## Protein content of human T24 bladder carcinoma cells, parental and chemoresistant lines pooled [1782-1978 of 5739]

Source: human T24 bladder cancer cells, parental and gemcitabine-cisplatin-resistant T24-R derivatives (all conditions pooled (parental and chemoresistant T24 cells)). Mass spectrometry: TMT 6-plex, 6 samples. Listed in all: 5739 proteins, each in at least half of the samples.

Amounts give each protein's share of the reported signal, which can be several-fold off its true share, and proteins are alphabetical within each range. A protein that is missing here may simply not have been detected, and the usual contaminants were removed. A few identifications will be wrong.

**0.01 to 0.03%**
Id,Protein
A0A140VJY7,Thioredoxin domain-containing protein 17
A0A140VKA9,Testis secretory sperm-binding protein Li 236P
A0A1U9X7R2,Guanine nucleotide-binding protein-like 1
A0A384N6C7,Epididymis secretory sperm binding protein
A0A384P5U2,Epididymis secretory sperm binding protein
A8JZZ8,Mitochondrial chaperone BCS1
A8K0D2,"cDNA FLJ77740, highly similar to Homo sapiens 7-dehydrocholesterol reductase, mRNA"
A8K3E7,"cDNA FLJ76257, highly similar to Homo sapiens DIP13 beta (DIP13B), mRNA"
A8K6X9,"cDNA FLJ76427, highly similar to Homo sapiens SH2 domain binding protein 1 (tetratricopeptide repeat containing) (SH2BP1), mRNA"
A8K8B2,"cDNA FLJ78127, highly similar to Homo sapiens SFRS protein kinase 1 (SRPK1), mRNA"
A8KA84,2'-5' oligoadenylate synthase
ABCC1,ABC-type glutathione-S-conjugate transporter
ADD1,Alpha-adducin
AHCYL1,Adenosylhomocysteinase
AK3,"GTP:AMP phosphotransferase AK3, mitochondrial"
ARFGAP1,ADP-ribosylation factor GTPase-activating protein 1
ARMC9,LisH domain-containing protein ARMC9
ASAH1,"N-acylsphingosine amidohydrolase (Acid ceramidase) 1, isoform CRA_c"
ASNS,Asparagine synthetase [glutamine-hydrolyzing]
ATG3,Ubiquitin-like-conjugating enzyme ATG3
ATP2C1,Calcium-transporting ATPase type 2C member 1
ATXN2,Ataxin-2
B2RDT8,"cDNA, FLJ96764, highly similar to Homo sapiens sorting nexin 8 (SNX8), mRNA"
B3KPV5,"cDNA FLJ32300 fis, clone PROST2002227, highly similar to U3 small nucleolar ribonucleoprotein protein MPP10"
B4DDI9,"NADPH:adrenodoxin oxidoreductase, mitochondrial"
B4DRC7,Tetratricopeptide repeat protein 27
B4DTK7,"cDNA FLJ61387, highly similar to Homo sapiens conserved nuclear protein NHN1 (NHN1), mRNA"
B4DVR4,"cDNA FLJ60912, highly similar to Vinexin"
B4DY91,"cDNA FLJ53941, highly similar to 6-phosphofructo-2-kinase/fructose-2,6-biphosphatase 2"
B4E063,Kinesin-like protein
BAG2,BAG family molecular chaperone regulator 2
BAIAP2L1,BAR/IMD domain-containing adapter protein 2-like 1
BLVRB,Flavin reductase (NADPH)
C6orf11,Chromosome 6 open reading frame 11
CDC16,Cell division cycle protein 16 homolog
CDK5,Cyclin-dependent kinase 5
CHTOP,Chromatin target of PRMT1 protein
CIRBP,Cold-inducible RNA-binding protein
CMTR1,Cap-specific mRNA (nucleoside-2'-O-)-methyltransferase 1
COASY,Bifunctional coenzyme A synthase
COPE,Coatomer subunit epsilon
COPZ1,Coatomer subunit zeta
COX4NB,"COX4 neighbor, isoform CRA_a"
CPSF6,Cleavage and polyadenylation specificity factor subunit 6
CTNNBL1,Beta-catenin-like protein 1
CTSB,Cathepsin B
DAZAP1,DAZ associated protein 1 isoform 1
DDX56,Probable ATP-dependent RNA helicase DDX56
DENR,Density-regulated protein
DHX29,ATP-dependent RNA helicase DHX29
DKFZp686K18126,Uncharacterized protein DKFZp686K18126
DKFZp686M0919,Procollagen-proline 4-dioxygenase
DLG1,Disks large homolog 1
DNAJB11,DnaJ homolog subfamily B member 11
DOCK4,Dedicator of cytokinesis 4
DPYSL2,Dihydropyrimidinase-related protein 2
DYSF,Dysferlin
ECH1,"Delta(3,5)-Delta(2,4)-dienoyl-CoA isomerase, mitochondrial"
ERGIC1,Endoplasmic reticulum-Golgi intermediate compartment protein 1
EXOC6B,Exocyst complex component 6B
EXOC8,Exocyst complex component 8
EXOSC9,Exosome complex component RRP45
FAM82C,"Family with sequence similarity 82, member C, isoform CRA_a"
FAM83H,Protein FAM83H
FKBP1A,Peptidyl-prolyl cis-trans isomerase FKBP1A
FOSL1,FOS-like antigen 1 isoform 1
FRYL,Protein furry homolog-like
GATAD2B,Transcriptional repressor p66-beta
GET3,ATPase GET3
GIPC1,PDZ domain-containing protein GIPC1
GNAI2,Guanine nucleotide-binding protein G(i) subunit alpha-2
GNAI3,Guanine nucleotide-binding protein G(i) subunit alpha-3
GOLIM4,Golgi integral membrane protein 4
GPHN,Gephyrin
GTPBP1,GTP-binding protein 1
H3-7,Histone H3-7
HEL-S-95n,Sorbitol dehydrogenase
HEL164,Epididymis luminal protein 164
HMBS,Hydroxymethylbilane synthase
HMGB3,High mobility group protein B3
HMOX1,Heme oxygenase 1
HNRNPR,Heterogeneous nuclear ribonucleoprotein R
ICAM1,Intercellular adhesion molecule 1
IST1,IST1 homolog
ISY1,Pre-mRNA-splicing factor ISY1 homolog
KHDRBS1,"KH domain-containing, RNA-binding, signal transduction-associated protein 1"
L3HYPDH,Trans-3-hydroxy-L-proline dehydratase
LARP4B,La-related protein 4B
LARS2,"Leucine--tRNA ligase, mitochondrial"
LCMT1,Leucine carboxyl methyltransferase 1
LIPA,Lysosomal acid lipase/cholesteryl ester hydrolase
LOC127814297,RNA-binding protein 27
LPP,LPP protein
LZIC,Protein LZIC
MACF1,"Microtubule-actin cross-linking factor 1, isoforms 6/7"
MFN2,Mitofusin-2
MMP14,Matrix metalloproteinase-14
MRPL13,Large ribosomal subunit protein uL13m
MRPL22,Large ribosomal subunit protein uL22m
MRPL45,"39S ribosomal protein L45, mitochondrial"
MRPL50,Large ribosomal subunit protein mL50
MRPS23,Small ribosomal subunit protein mS23
MTAP,S-methyl-5'-thioadenosine phosphorylase
MTHFD2,Methenyltetrahydrofolate cyclohydrolase
NBN,Nibrin
NCOA5,Nuclear receptor coactivator 5
NDE1,Nuclear distribution protein nudE homolog 1
NF1,Neurofibromin
NFKB1,Nuclear factor NF-kappa-B p105 subunit
NOC4L,Nucleolar complex protein 4 homolog
NOM1,Nucleolar MIF4G domain-containing protein 1
P3H1,Prolyl 3-hydroxylase 1
PAIP1,Polyadenylate-binding protein-interacting protein 1
PAK1,Non-specific serine/threonine protein kinase
PARN,Poly(A)-specific ribonuclease PARN
PCM1,Pericentriolar material 1 protein
PDCD10,Programmed cell death protein 10
PDCL3,Phosducin-like protein 3
PDIA5,Protein disulfide-isomerase A5
PFDN4,Prefoldin subunit 4
PHAX,Phosphorylated adapter RNA export protein
PHF6,PHD finger protein 6
PLIN2,Perilipin-2
POLDIP2,Polymerase delta-interacting protein 2
PPAT,Amidophosphoribosyltransferase
PPIL1,Peptidyl-prolyl cis-trans isomerase-like 1
PPIL4,Peptidyl-prolyl cis-trans isomerase-like 4
PPP1CB,Serine/threonine-protein phosphatase PP1-beta catalytic subunit
PRC1,"Protein regulator of cytokinesis 1, isoform CRA_e"
PRIM2,DNA primase large subunit
PRRC1,Protein PRRC1
Q2TSD3,Protein kinase C
Q8NA80,"cDNA FLJ35762 fis, clone TESTI2004793, moderately similar to Homo sapiens NY-REN-2 antigen mRNA"
Q96L51,Serine/threonine-protein phosphatase 2A 56 kDa regulatory subunit
RABGGTA,Geranylgeranyl transferase type-2 subunit alpha
RABL6,Rab-like protein 6
RARS2,Arginine--tRNA ligase
RETSAT,"All-trans-retinol 13,14-reductase"
REXO4,RNA exonuclease 4
RIPK1,Receptor-interacting serine/threonine-protein kinase 1
RNPS1,RNA-binding protein with serine-rich domain 1
RPF2,Ribosome production factor 2 homolog
RPP30,Ribonuclease P protein subunit p30
RPRD2,Regulation of nuclear pre-mRNA domain-containing protein 2
RPS26,40S ribosomal protein S26
RPS6KA1,Ribosomal protein S6 kinase alpha-1
SCAF11,Protein SCAF11
SCYL2,SCY1-like protein 2
SDAD1,Protein SDA1 homolog
SDF4,45 kDa calcium-binding protein
SEC23B,Protein transport protein Sec23B
SEC24B,Protein transport protein Sec24B
SERPINB2,Plasminogen activator inhibitor 2
SF3A2,SF3A2 protein
SF3B6,Splicing factor 3B subunit 6
SFXN1,Sideroflexin-1
SH3GLB1,Endophilin-B1
SH3GLB2,Endophilin-B2
SHTN1,Shootin-1
SIRPA,Tyrosine-protein phosphatase non-receptor type substrate 1
SLC1A5,Neutral amino acid transporter B(0)
SLC38A1,"Solute carrier family 38, member 1, isoform CRA_a"
SLFN11,Schlafen family member 11
SLIRP,"SRA stem-loop-interacting RNA-binding protein, mitochondrial"
SMAP,Small acidic protein
SMARCE1,SWI/SNF-related matrix-associated actin-dependent regulator of chromatin subfamily E member 1
SMG8,Nonsense-mediated mRNA decay factor SMG8
SNRPA,U1 small nuclear ribonucleoprotein A
SNU13,Ribonucloprotein
SPTLC2,"Serine palmitoyltransferase, long chain base subunit 2, isoform CRA_a"
SRGAP1,SRGAP1
SRP14,Signal recognition particle 14 kDa protein
SRSF7,Serine/arginine-rich splicing factor 7
STAM2,Signal transducing adapter molecule 2
STK4,Serine/threonine-protein kinase 4
SUN2,SUN domain-containing protein 2
TAF15,TATA-binding protein-associated factor 2N
TANC2,Protein TANC2
TIPRL,TIP41-like protein
TM9SF2,Transmembrane 9 superfamily member
TNFAIP2,Tumor necrosis factor alpha-induced protein 2
TP53BP2,Apoptosis-stimulating of p53 protein 2
TRA2A,Transformer-2 protein homolog alpha
TXNDC12,Thioredoxin domain-containing protein 12
UPF2,Regulator of nonsense transcripts 2
URB2,Unhealthy ribosome biogenesis protein 2 homolog
USP11,Ubiquitin carboxyl-terminal hydrolase
VAMP7,Vesicle-associated membrane protein 7
VPS45,Vacuolar protein sorting-associated protein 45
WASF2,Actin-binding protein WASF2
WBP2,"WW domain binding protein 2, isoform CRA_a"
WDR33,pre-mRNA 3' end processing protein WDR33
WDR5,WD repeat-containing protein 5
YARS2,"Tyrosine--tRNA ligase, mitochondrial"
ZC2HC1A,Zinc finger C2HC domain-containing protein 1A
ZC3H14,Zinc finger CCCH domain-containing protein 14
ZC3HC1,Zinc finger C3HC-type protein 1